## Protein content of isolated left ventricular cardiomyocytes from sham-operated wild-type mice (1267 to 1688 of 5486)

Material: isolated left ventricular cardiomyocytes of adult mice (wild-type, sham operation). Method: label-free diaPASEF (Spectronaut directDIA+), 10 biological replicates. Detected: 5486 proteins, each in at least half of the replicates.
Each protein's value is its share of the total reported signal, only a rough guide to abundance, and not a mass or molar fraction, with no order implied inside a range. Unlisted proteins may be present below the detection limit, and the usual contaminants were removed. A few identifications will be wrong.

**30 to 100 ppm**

| Gene | Description |
| --- | --- |
| 003 |  |
| Abat | 4-aminobutyrate aminotransferase, mitochondrial |
| Abracl | Costars family protein ABRACL |
| Acaa1a | 3-ketoacyl-CoA thiolase A, peroxisomal |
| Ace | Angiotensin-converting enzyme |
| Actr2 | Actin-related protein 2 |
| Acyp1 | Acylphosphatase-1 |
| Adh5 | Alcohol dehydrogenase class-3 |
| Ago2 | Protein argonaute-2 |
| Agpat2 | 1-acyl-sn-glycerol-3-phosphate acyltransferase beta |
| Agrn | Agrin |
| Aimp2 | Aminoacyl tRNA synthase complex-interacting multifunctional protein 2 |
| AK157302 | cDNA sequence AK157302 |
| Aldh1l2 | Mitochondrial 10-formyltetrahydrofolate dehydrogenase |
| Alox5ap | Arachidonate 5-lipoxygenase-activating protein |
| Alpl | Alkaline phosphatase, tissue-nonspecific isozyme |
| Ank1 | Ankyrin-1 |
| Ankh | Mineralization regulator ANKH |
| Anxa1 | Annexin A1 |
| Ap1b1 | AP-1 complex subunit beta-1 |
| Apex1 | DNA repair nuclease/redox regulator APEX1 |
| Apoc1 | Apolipoprotein C-I |
| Apoe | Apolipoprotein E |
| Arf4 | ADP-ribosylation factor 4 |
| Arl6ip1 | ADP-ribosylation factor-like protein 6-interacting protein 1 |
| Arpc3 | Actin-related protein 2/3 complex subunit 3 |
| Arvcf | Splicing regulator ARVCF |
| Atp2a1 | Sarcoplasmic/endoplasmic reticulum calcium ATPase 1 |
| Atp6v1b2 | V-type proton ATPase subunit B, brain isoform |
| Atp8a1 | Phospholipid-transporting ATPase IA |
| Atpaf2 | ATP synthase mitochondrial F1 complex assembly factor 2 |
| Bag3 | BAG family molecular chaperone regulator 3 |
| Banf1 | Barrier-to-autointegration factor |
| Baz1b | Tyrosine-protein kinase BAZ1B |
| Ca1 | Carbonic anhydrase 1 |
| Ca14 | Carbonic anhydrase 14 |
| Ca2 | Carbonic anhydrase 2 |
| Cacna1c | Voltage-dependent L-type calcium channel subunit alpha |
| Cald1 | Caldesmon 1 |
| Calu | Calumenin |
| Camk2a | calcium/calmodulin-dependent protein kinase |
| Camk2d | Calcium/calmodulin-dependent protein kinase type II subunit delta |
| Cand1 | Cullin-associated NEDD8-dissociated protein 1 |
| Cand2 | Cullin-associated NEDD8-dissociated protein 2 |
| Capg | capping protein (Actin filament), Gelsolin-like |
| Capn2 | Calpain-2 catalytic subunit |
| Cav2 | Caveolin-2 |
| Cavin3 | Caveolae-associated protein 3 |
| Cbr1 | Carbonyl reductase [NADPH] 1 |
| Cbr2 | Carbonyl reductase [NADPH] 2 |
| Ccdc51 | Mitochondrial potassium channel |
| Ccdc90b | Coiled-coil domain-containing protein 90B, mitochondrial |
| Cct5 | T-complex protein 1 subunit epsilon |
| Cct7 | T-complex protein 1 subunit eta |
| Cd300lg | CMRF35-like molecule 9 |
| Cd34 | Hematopoietic progenitor cell antigen CD34 |
| Cd93 | Complement component C1q receptor |
| Cebpzos | Protein CEBPZOS |
| Cenpa | Histone H3-like centromeric protein A |
| Cept1 | Choline/ethanolaminephosphotransferase 1 |
| Cfb | Complement factor B |
| Cfl2 | Cofilin-2 |
| Chordc1 | Cysteine and histidine-rich domain-containing protein 1 |
| Chpt1 | Cholinephosphotransferase 1 |
| Ckap5 | Cytoskeleton-associated protein 5 |
| Clic5 | Chloride intracellular channel protein 5 |
| Clptm1 | Putative lipid scramblase CLPTM1 |
| Cmas | N-acylneuraminate cytidylyltransferase |
| Cmpk1 | UMP-CMP kinase |
| Cnpy2 | Protein canopy homolog 2 |
| Coa3 | Cytochrome c oxidase assembly factor 3 homolog, mitochondrial |
| Coasy | Bifunctional coenzyme A synthase |
| Col15a1 | Collagen alpha-1(XV) chain |
| Col1a1 | Collagen alpha-1(I) chain |
| Copb2 | Coatomer subunit beta' |
| Cops3 | COP9 signalosome complex subunit 3 |
| Coq3 | Ubiquinone biosynthesis O-methyltransferase, mitochondrial |
| Coq4 | Ubiquinone biosynthesis protein COQ4 homolog, mitochondrial |
| Cox15 | Heme A synthase COX15 |
| Cox6a1 | Cytochrome c oxidase subunit 6A1, mitochondrial |
| Cpb2 | Carboxypeptidase B2 |
| Cpq | Carboxypeptidase Q |
| Cr1l | Complement component receptor 1-like protein |
| Crip1 | Cysteine-rich protein 1 |
| Cryz | Quinone oxidoreductase |
| Cyp4b1 | Cytochrome P450 4B1 |
| Dbi | Acyl-CoA-binding protein |
| Ddx17 | Probable ATP-dependent RNA helicase DDX17 |
| Ddx42 | ATP-dependent RNA helicase DDX42 |
| Ddx6 | Probable ATP-dependent RNA helicase DDX6 |
| Derl1 | Derlin-1 |
| Derl2 | Derlin-2 |
| Dhrs7 | Dehydrogenase/reductase SDR family member 7 |
| Dnaja4 | DnaJ homolog subfamily A member 4 |
| Dnajb11 | DnaJ homolog subfamily B member 11 |
| Dnajc16 | DnaJ homolog subfamily C member 16 |
| Dnm2 | dynamin GTPase |
| Dpp4 | Dipeptidyl peptidase 4 |
| Dpysl3 | Dihydropyrimidinase-like 3 |
| Dsg2 | Desmoglein-2 |
| Dstn | Destrin |
| Dtna | Dystrobrevin alpha |
| Dut | Deoxyuridine 5'-triphosphate nucleotidohydrolase |
| Ebp | 3-beta-hydroxysteroid-Delta(8),Delta(7)-isomerase |
| Echdc1 | Ethylmalonyl-CoA decarboxylase |
| Echdc2 | Enoyl-CoA hydratase domain-containing protein 2, mitochondrial |
| Eef1b | Elongation factor 1-beta |
| Eef1d | Elongation factor 1-delta |
| Eif2s1 | Eukaryotic translation initiation factor 2 subunit 1 |
| Eif3e | Eukaryotic translation initiation factor 3 subunit E |
| Eif4a1 | Eukaryotic initiation factor 4A-I |
| Eif4a3 | Eukaryotic initiation factor 4A-III |
| Eif5a | Eukaryotic translation initiation factor 5A-1 |
| Elavl1 | ELAV-like protein 1 |
| Emc2 | ER membrane protein complex subunit 2 |
| Emc7 | Endoplasmic reticulum membrane protein complex subunit 7 |
| Eml2 | Echinoderm microtubule-associated protein-like 2 |
| Emp2 | Epithelial membrane protein 2 |
| Eng | Endoglin |
| Enpep | Glutamyl aminopeptidase |
| Enpp4 | Bis(5'-adenosyl)-triphosphatase enpp4 |
| Eogt | EGF domain-specific O-linked N-acetylglucosamine transferase |
| Epb42 | Protein 4.2 |
| Erp44 | Endoplasmic reticulum resident protein 44 |
| Esam | Endothelial cell-selective adhesion molecule |
| F2 | Prothrombin |
| Fabp5 | Fatty acid-binding protein 5 |
| Fars2 | Phenylalanine--tRNA ligase, mitochondrial |
| Farsa | Phenylalanine--tRNA ligase alpha subunit |
| Fastkd2 | FAST kinase domain-containing protein 2, mitochondrial |
| Fbl | rRNA 2'-O-methyltransferase fibrillarin |
| Fbxl22 | F-box and leucine-rich protein 22 |
| Fer | Tyrosine-protein kinase Fer |
| Fga | Fibrinogen alpha chain |
| Fkbp1a | Peptidyl-prolyl cis-trans isomerase FKBP1A |
| Fkbp9 | Peptidyl-prolyl cis-trans isomerase FKBP9 |
| Flad1 | FAD synthase |
| Flot1 | Flotillin-1 |
| Flot2 | Flotillin-2 |
| Fmo2 | Dimethylaniline monooxygenase [N-oxide-forming] 2 |
| Fn3k | Fructosamine-3-kinase |
| Gcat | 2-amino-3-ketobutyrate coenzyme A ligase, mitochondrial |
| Gimap4 | GTPase IMAP family member 4 |
| Gm20498 | Cytochrome c oxidase assembly protein COX16 homolog, mitochondrial |
| Gm56451 | Predicted gene, 56451 |
| Gna11 | Guanine nucleotide-binding protein subunit alpha-11 |
| Gnb1 | Guanine nucleotide-binding protein G(I)/G(S)/G(T) subunit beta-1 |
| Gnpat | Dihydroxyacetone phosphate acyltransferase |
| Gpam | Glycerol-3-phosphate acyltransferase 1, mitochondrial |
| Gpc1 | Glypican-1 |
| Gpd1 | Glycerol-3-phosphate dehydrogenase [NAD(+)], cytoplasmic |
| Gpd1l | Glycerol-3-phosphate dehydrogenase 1-like protein |
| Gps1 | COP9 signalosome complex subunit 1 |
| Gpx1 | Glutathione peroxidase 1 |
| Gsta4 | Glutathione S-transferase A4 |
| H2-D1 | H-2 class I histocompatibility antigen, D-B alpha chain |
| H2ax | Histone H2AX |
| H3c1 | Histone H3.1 |
| H6pd | GDH/6PGL endoplasmic bifunctional protein |
| Hbb-y | Hemoglobin subunit epsilon-Y2 |
| Hdlbp | Vigilin |
| Hint1 | Adenosine 5'-monophosphoramidase HINT1 |
| Hint3 | Adenosine 5'-monophosphoramidase HINT3 |
| Hnrnpa1 | Heterogeneous nuclear ribonucleoprotein A1 |
| Hnrnpf | Heterogeneous nuclear ribonucleoprotein F |
| Hnrnph1 | Heterogeneous nuclear ribonucleoprotein H |
| Hnrnph2 | Heterogeneous nuclear ribonucleoprotein H2 |
| Hnrnpk | Heterogeneous nuclear ribonucleoprotein K |
| Hnrnpl | Heterogeneous nuclear ribonucleoprotein L |
| Hnrnpr | Heterogeneous nuclear ribonucleoprotein R |
| Hsp90aa1 | Heat shock protein HSP 90-alpha |
| Hspa12a | Heat shock 70 kDa protein 12A |
| Hyou1 | Hypoxia up-regulated protein 1 |
| Iars1 | Isoleucine--tRNA ligase, cytoplasmic |
| Icam1 | Intercellular adhesion molecule 1 |
| Ifih1 | Interferon-induced helicase C domain-containing protein 1 |
| Ifitm3 | Interferon-induced transmembrane protein 3 |
| Igkv6-13 | Immunoglobulin kappa variable 6-13 |
| Inppl1 | Phosphatidylinositol 3,4,5-trisphosphate 5-phosphatase 2 |
| Iqgap1 | Ras GTPase-activating-like protein IQGAP1 |
| Isoc1 | Isochorismatase domain-containing protein 1 |
| Itga3 | Integrin alpha-3 |
| Itih1 | Inter-alpha-trypsin inhibitor heavy chain H1 |
| Jph2 | Junctophilin-2 |
| Kars1 | Lysine--tRNA ligase |
| Kcnj11 | ATP-sensitive inward rectifier potassium channel 11 |
| Kif5b | Kinesin-1 heavy chain |
| Kras | GTPase KRas |
| Lcp1 | Plastin-2 |
| Ldah | Lipid droplet-associated hydrolase |
| Ldhd | Probable D-lactate dehydrogenase, mitochondrial |
| Lgals9 | Galectin-9 |
| Lipt2 | Octanoyl-[acyl-carrier-protein]:protein N-octanoyltransferase LIPT2, mitochondrial |
| Lpcat3 | Lysophospholipid acyltransferase 5 |
| Lrpap1 | Alpha-2-macroglobulin receptor-associated protein |
| Lrrc8a | Volume-regulated anion channel subunit LRRC8A |
| Lsm3 | U6 snRNA-associated Sm-like protein LSm3 |
| Lsm8 | U6 snRNA-associated Sm-like protein LSm8 |
| Lsmem2 | Leucine-rich single-pass membrane protein 2 |
| Lum | Lumican |
| Lyplal1 | palmitoyl-protein hydrolase |
| Lyrm4 | LYR motif-containing protein 4 |
| M6pr | Cation-dependent mannose-6-phosphate receptor |
| Macroh2a2 | Core histone macro-H2A.2 |
| Map3k20 | Mitogen-activated protein kinase kinase kinase 20 |
| Mapk1 | Mitogen-activated protein kinase 1 |
| Mapk3 | Mitogen-activated protein kinase 3 |
| Mcat | Malonyl-CoA-acyl carrier protein transacylase, mitochondrial |
| Me1 | NADP-dependent malic enzyme |
| Metap1d | Methionine aminopeptidase 1D, mitochondrial |
| Mfn2 | Mitofusin-2 |
| Mgst1 | Microsomal glutathione S-transferase 1 |
| Mlip | Muscular LMNA-interacting protein |
| Mmrn2 | Multimerin-2 |
| Mpdu1 | Mannose-P-dolichol utilization defect 1 protein |
| Mrpl16 | Large ribosomal subunit protein uL16m |
| Mrpl23 | Large ribosomal subunit protein uL23m |
| Mrpl27 | Large ribosomal subunit protein bL27m |
| Mrpl34 | Large ribosomal subunit protein bL34m |
| Mrpl41 | Large ribosomal subunit protein mL41 |
| Mrpl43 | Mitochondrial ribosomal protein L43 |
| Mrpl46 | Large ribosomal subunit protein mL46 |
| Mrps11 | Small ribosomal subunit protein uS11m |
| Mrps16 | Small ribosomal subunit protein bS16m |
| Mrps18b | Small ribosomal subunit protein mS40 |
| Mrps21 | Small ribosomal subunit protein bS21m |
| Mrps24 | Small ribosomal subunit protein uS3m |
| Mrps26 | Small ribosomal subunit protein mS26 |
| Mrps31 | Small ribosomal subunit protein mS31 |
| Mrps35 | Small ribosomal subunit protein mS35 |
| Mrps6 | Small ribosomal subunit protein bS6m |
| Mrps9 | Small ribosomal subunit protein uS9m |
| Mrrf | Ribosome-recycling factor, mitochondrial |
| Msrb2 | Methionine-R-sulfoxide reductase B2, mitochondrial |
| Mthfd1 | C-1-tetrahydrofolate synthase, cytoplasmic |
| Mtif2 | Translation initiation factor IF-2, mitochondrial |
| Mtm1 | Myotubularin |
| Mybphl | Myosin-binding protein H-like |
| Mylk3 | Myosin light chain kinase 3 |
| Myot | Myotilin |
| Naa15 | N(alpha)-acetyltransferase 15, NatA auxiliary subunit |
| Naca | Nascent polypeptide-associated complex subunit alpha, muscle-specific form |
| Nckap1 | Nck-associated protein 1 |
| Ndufaf2 | NADH dehydrogenase [ubiquinone] 1 alpha subcomplex assembly factor 2 |
| Ndufaf5 | Arginine-hydroxylase NDUFAF5, mitochondrial |
| Nexn | Nexilin |
| Nherf2 | Na(+)/H(+) exchange regulatory cofactor NHE-RF |
| Nit1 | Deaminated glutathione amidase |
| Nme3 | Nucleoside diphosphate kinase 3 |
| Npm1 | Nucleophosmin |
| Nppa | Natriuretic peptides A |
| Nptn | Neuroplastin |
| Nqo1 | NAD(P)H dehydrogenase [quinone] 1 |
| Nt5dc2 | 5'-nucleotidase domain containing 2 |
| Nucb1 | Nucleobindin-1 |
| Nudt13 | NAD(P)H pyrophosphatase NUDT13, mitochondrial |
| Ogn | Mimecan |
| Oma1 | Metalloendopeptidase OMA1, mitochondrial |
| Pabpc1 | Polyadenylate-binding protein 1 |
| Pabpc4 | Polyadenylate-binding protein |
| Pacsin2 | Protein kinase C and casein kinase substrate in neurons protein 2 |
| Pafah1b1 | Platelet-activating factor acetylhydrolase IB subunit beta |
| Palld | Palladin |
| Pam | Peptidyl-glycine alpha-amidating monooxygenase |
| Pam16 | Mitochondrial import inner membrane translocase subunit TIM16 |
| Parp1 | Poly [ADP-ribose] polymerase |
| Pcbd2 | Pterin-4-alpha-carbinolamine dehydratase 2 |
| Pde6d | Retinal rod rhodopsin-sensitive cGMP 3',5'-cyclic phosphodiesterase subunit delta |
| Pdia4 | Protein disulfide-isomerase A4 |
| Pecam1 | Platelet endothelial cell adhesion molecule |
| Pgd | 6-phosphogluconate dehydrogenase, decarboxylating |
| Pgm2 | Phosphopentomutase |
| Pgrmc1 | Membrane-associated progesterone receptor component 1 |
| Pgrmc2 | Membrane-associated progesterone receptor component 2 |
| Pi4ka | Phosphatidylinositol 4-kinase alpha |
| Pls3 | Plastin-3 |
| Polg2 | DNA polymerase subunit gamma-2 |
| Polr3b | DNA-directed RNA polymerase III subunit RPC2 |
| Pon3 | Serum paraoxonase/lactonase 3 |
| Ppid | Peptidyl-prolyl cis-trans isomerase D |
| Ppox | Protoporphyrinogen oxidase |
| Ppp2r1a | Serine/threonine-protein phosphatase 2A 65 kDa regulatory subunit A alpha isoform |
| Ppt1 | Palmitoyl-protein thioesterase 1 |
| Ppt2 | Lysosomal thioesterase PPT2 |
| Pptc7 | Protein phosphatase PTC7 homolog |
| Preb | Guanine nucleotide-exchange factor SEC12 |
| Prelp | Prolargin |
| Prkacb | cAMP-dependent protein kinase catalytic subunit beta |
| Prkcsh | Glucosidase 2 subunit beta |
| Prpf8 | Pre-mRNA-processing-splicing factor 8 |
| Psmb5 | Proteasome subunit beta type-5 |
| Psmc1 | 26S proteasome regulatory subunit 4 |
| Psmc3 | 26S proteasome regulatory subunit 6A |
| Psmc6 | 26S proteasome regulatory subunit 10B |
| Psmd1 | 26S proteasome non-ATPase regulatory subunit 1 |
| Psmd11 | 26S proteasome non-ATPase regulatory subunit 11 |
| Psme1 | Proteasome activator complex subunit 1 |
| Ptbp1 | Polypyrimidine tract-binding protein 1 |
| Ptcd2 | Pentatricopeptide repeat-containing protein 2, mitochondrial |
| Ptgis | Prostacyclin synthase |
| Ptgr2 | Prostaglandin reductase 2 |
| Ptpmt1 | Phosphatidylglycerophosphatase and protein-tyrosine phosphatase 1 |
| Ptprg | Receptor-type tyrosine-protein phosphatase gamma |
| Pygl | Glycogen phosphorylase, liver form |
| Qars1 | Glutamine--tRNA ligase |
| Qdpr | Dihydropteridine reductase |
| Qrsl1 | Glutamyl-tRNA(Gln) amidotransferase subunit A, mitochondrial |
| Rab12 | Ras-related protein Rab-12 |
| Rab35 | Ras-related protein Rab-35 |
| Rab5a | Ras-related protein Rab-5A |
| Rab5c | Ras-related protein Rab-5C |
| Rab8a | Ras-related protein Rab-8A |
| Ralb | Ras-related protein Ral-B |
| Raly | RNA-binding protein Raly |
| Rars1 | Arginine--tRNA ligase, cytoplasmic |
| Rdh13 | Retinol dehydrogenase 13 |
| Rer1 | Protein RER1 |
| Rhob | Rho-related GTP-binding protein RhoB |
| Rmnd1 | Required for meiotic nuclear division protein 1 homolog |
| Rps15 | Small ribosomal subunit protein uS19 |
| Rps27 | Small ribosomal subunit protein eS27 |
| Rrbp1 | Ribosome-binding protein 1 |
| Ruvbl2 | RuvB-like 2 |
| S100a13 | Protein S100-A13 |
| S100a6 | Protein S100-A6 |
| Samhd1 | Deoxynucleoside triphosphate triphosphohydrolase SAMHD1 |
| Sars2 | Serine--tRNA ligase, mitochondrial |
| Sbds | Ribosome maturation protein SBDS |
| Sco2 | Protein SCO2 homolog, mitochondrial |
| Sec24c | Sec24 related gene family, member C (S. cerevisiae) |
| Septin11 | Septin-11 |
| Septin2 | Septin-2 |
| Septin4 | Septin-4 |
| Septin8 | Septin-8 |
| Serpinb6 | Serpin B6 |
| Sf3b3 | Splicing factor 3B subunit 3 |
| Sfxn3 | Sideroflexin-3 |
| Sh3bgr | SH3 domain-binding glutamic acid-rich protein |
| Sigmar1 | Sigma non-opioid intracellular receptor 1 |
| Slc12a4 | Solute carrier family 12 member 4 |
| Slc25a15 | Mitochondrial ornithine transporter 1 |
| Slc25a34 | Solute carrier family 25 member 34 |
| Slc25a35 | Solute carrier family 25 member 35 |
| Slc25a40 | Mitochondrial glutathione transporter SLC25A40 |
| Slc25a46 | Mitochondrial outer membrane protein SLC25A46 |
| Slc29a1 | Equilibrative nucleoside transporter 1 |
| Slc43a3 | Equilibrative nucleobase transporter 1 |
| Smc1a | Structural maintenance of chromosomes protein 1A |
| Smc3 | Structural maintenance of chromosomes protein 3 |
| Smim12 | Small integral membrane protein 12 |
| Smpd2 | Sphingomyelin phosphodiesterase 2 |
| Snrnp200 | U5 small nuclear ribonucleoprotein 200 kDa helicase |
| Snrpe | Small nuclear ribonucleoprotein E |
| Speg | SPEG complex locus |
| Spta1 | Spectrin alpha chain, erythrocytic 1 |
| Sptb | Spectrin beta chain |
| Sri | Sorcin |
| Srsf1 | Serine/arginine-rich splicing factor 1 |
| Srsf3 | Serine/arginine-rich splicing factor 3 |
| Srsf7 | Serine/arginine-rich splicing factor 7 |
| Ssb | Lupus La protein homolog |
| Ssr1 | Translocon-associated protein subunit alpha |
| Ssr3 | Translocon-associated protein subunit gamma |
| Ssr4 | Translocon-associated protein subunit delta |
| St13 | Hsc70-interacting protein |
| Stat3 | Signal transducer and activator of transcription 3 |
| Stip1 | Stress-induced-phosphoprotein 1 |
| Sun2 | SUN domain-containing protein 2 |
| Tango2 | Transport and Golgi organization 2 homolog |
| Tars1 | Threonine--tRNA ligase 1, cytoplasmic |
| Tbl2 | Transducin beta-like protein 2 |
| Tesc | Calcineurin B homologous protein 3 |
| Thbd | Thrombomodulin |
| Them6 | Protein THEM6 |
| Thnsl1 | Threonine synthase-like 1 |
| Timm8b | Mitochondrial import inner membrane translocase subunit Tim8 B |
| Tjp1 | Tight junction protein 1 |
| Tmem126b | Complex I assembly factor TMEM126B, mitochondrial |
| Tmem147 | BOS complex subunit TMEM147 |
| Tmem160 | Transmembrane protein 160 |
| Tmem201 | Transmembrane protein 201 |
| Tmem256 | Transmembrane protein 256 |
| Tmem43 | Transmembrane protein 43 |
| Tmem47 | Transmembrane protein 47 |
| Tomm5 | Mitochondrial import receptor subunit TOM5 homolog |
| Tomm70 | Mitochondrial import receptor subunit TOM70 |
| Top1 | DNA topoisomerase 1 |
| Tor1b | Torsin-1B |
| Tpt1 | Translationally-controlled tumor protein |
| Trappc12 | Trafficking protein particle complex subunit 12 |
| Trappc3 | Trafficking protein particle complex subunit 3 |
| Trmt10c | tRNA methyltransferase 10 homolog C |
| Tsfm | Elongation factor Ts, mitochondrial |
| Tspan3 | Tetraspanin-3 |
| Ttc19 | Tetratricopeptide repeat protein 19, mitochondrial |
| Tuba3a | Tubulin alpha-3 chain |
| Tubb2a | Tubulin beta-2A chain |
| Tubb3 | Tubulin beta-3 chain |
| Tubb6 | Tubulin beta-6 chain |
| Txndc12 | Thioredoxin domain-containing protein 12 |
| Txndc5 | Thioredoxin domain-containing protein 5 |
| Txnrd2 | Thioredoxin reductase 2, mitochondrial |
| Ube2d3 | Ubiquitin-conjugating enzyme E2 D3 |
| Ube2m | NEDD8-conjugating enzyme Ubc12 |
| Ube2v1 | Ubiquitin-conjugating enzyme E2 variant 1 |
| Ubl5 | Ubiquitin-like protein 5 |
| Upf1 | Regulator of nonsense transcripts 1 |
| Uqcc2 | Ubiquinol-cytochrome c reductase complex assembly factor 2 |
| Uqcc5 | Ubiquinol-cytochrome c reductase complex assembly factor 5 |
| Usp5 | Ubiquitin carboxyl-terminal hydrolase 5 |
| Usp9x | Ubiquitin carboxyl-terminal hydrolase 9X |
| Vapb | Vesicle-associated membrane protein-associated protein B |
| Vkorc1l1 | Vitamin K epoxide reductase complex subunit 1-like protein 1 |
| Vldlr | Very low-density lipoprotein receptor |
| Vps16 | Vacuolar protein sorting-associated protein 16 homolog |
| Vwa5a | von Willebrand factor A domain-containing protein 5A |
| Wars1 | Tryptophan--tRNA ligase, cytoplasmic |
| Wfs1 | Wolframin |
| Wls | Protein wntless homolog |
| Xpnpep3 | Xaa-Pro aminopeptidase 3 |
| Yme1l1 | ATP-dependent zinc metalloprotease YME1L1 |
| Zfpl1 | Zinc finger protein-like 1 |